== CYB5A, Cytochrome b5, Sus scrofa ==

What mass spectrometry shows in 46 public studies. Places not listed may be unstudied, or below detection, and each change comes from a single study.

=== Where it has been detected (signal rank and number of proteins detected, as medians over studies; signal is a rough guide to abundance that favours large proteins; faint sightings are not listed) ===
- liver: no. 40 of 1500 (1 study)
- glomerulus: no. 42 of 1400 (1 study)
- liver: no. 72 of 3700 (2 studies, 45 to 99)
- lung: no. 180 of 4600 (1 study)
- pancreas: no. 300 of 6500 (2 studies, 160 to 430)
- right ventricle: no. 320 of 5000 (1 study)
- left ventricle: no. 340 of 5000 (1 study)
- pancreatic ductal organoids: no. 490 of 8300 (1 study)
- bladder urothelium: no. 130 of 490 (1 study)
- jejunum: no. 230 of 1300 (1 study)
- right atrium: no. 490 of 5200 (1 study)
- kidney: no. 400 of 3300 (1 study)
- lung: no. 470 of 4200 (2 studies, 290 to 640)
- heart left ventricle: no. 360 of 2400 (2 studies, 250 to 470)
- left atrium: no. 580 of 5200 (1 study)
- monocyte-derived macrophages: no. 120 of 170 (1 study)
- adenohypophysis: no. 470 of 2600 (1 study)
- monocyte-derived macrophages (Sus scrofa with Suid alphaherpesvirus 1): no. 140 of 200 (1 study)
- lung lower lobe: no. 580 of 3200 (1 study)
- fermented sausage (Sus scrofa with Lactococcus lactis): no. 450 of 1900 (1 study)
- retina: no. 270 of 630 (2 studies, 260 to 280)
- lung upper lobe: no. 590 of 2900 (1 study)
- endometrium: no. 790 of 5100 (1 study)
- monocyte-derived macrophages (Sus scrofa with African swine fever virus): no. 180 of 270 (1 study)
- heart: no. 470 of 1700 (3 studies, 380 to 760)
- breast: no. 590 of 2200 (1 study)
- duodenum: no. 790 of 3500 (1 study)
- jejunum (Sus scrofa domesticus with Porcine epidemic diarrhea virus): no. 510 of 1300 (1 study)
- vocal fold: no. 620 of 1600 (1 study)
- proximal colon: no. 980 of 3500 (1 study)
- longissimus dorsi muscle: no. 1200 of 5100 (1 study)
- airway leukocytes: no. 870 of 2400 (1 study)
- heart: no. 720 of 1400 (1 study)
- skeletal muscle: no. 550 of 780 (1 study)
- jejunum: no. 1200 of 3500 (1 study)
- skeletal muscle: no. 1100 of 3000 (1 study)
- granulosa cells: no. 1300 of 3700 (2 studies, 920 to 1700)
- WSL cells: no. 1400 of 3300 (2 studies, 1200 to 1500)
- skeletal muscle (thigh): no. 990 of 1700 (1 study)
- anterior pituitary cells: no. 2000 of 6400 (1 study)
- distal colon: no. 1500 of 3200 (1 study)
- caudate nucleus: no. 1900 of 5100 (1 study)
- muscle satellite cells: no. 1400 of 2700 (1 study)
- peripheral blood mononuclear cells: no. 1500 of 2800 (1 study)
- pituitary gland: no. 2500 of 6400 (1 study)
- cerebral cortex: no. 2200 of 4600 (1 study)
- ileum: no. 2300 of 3300 (1 study)

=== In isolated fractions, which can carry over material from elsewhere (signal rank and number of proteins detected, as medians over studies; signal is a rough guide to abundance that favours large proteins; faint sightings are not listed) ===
- liver, microsomes: no. 1 of 1000 (2 studies)
- liver, microsomes: no. 68 of 1600 (1 study)
- gastric parietal cells, stimulation-associated vesicles: no. 620 of 2400 (1 study)
- gastric parietal cells, tubulovesicles: no. 680 of 2400 (1 study)

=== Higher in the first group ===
- blood plasma of female Yorkshire pigs depleted of abundant proteins, 36 h into the experiment | abdominal sepsis with early APRV vs sham laparotomy | 11x (n=4)
- skeletal muscle (tibialis cranialis) of 3.5-month-old pigs | Duchenne muscular dystrophy model (DMD exon 52 deletion) vs wild type | 1.5x (n=3)

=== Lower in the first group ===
- jejunum of 7-day-old piglets | PEDV infection vs uninfected control | 3.4x (n=7)
- liver microsomes of Göttingen minipigs | postnatal day 28 vs adult | 2.1x (n=4)
- liver microsomes of Göttingen minipigs | postnatal day 7 vs adult | 2.6x (n=4)
- liver microsomes of Göttingen minipigs | postnatal day 3 vs adult | 3x (n=4)
- liver microsomes of Göttingen minipigs | postnatal day 1 vs adult | 4.1x (n=4)
- liver microsomes of Göttingen minipigs | gestational day 108 vs adult | 3.4x (n=4)

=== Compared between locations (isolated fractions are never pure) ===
- gastrointestinal mucus of adult pig | jejunum vs proximal colon | 1.3x higher (n=3)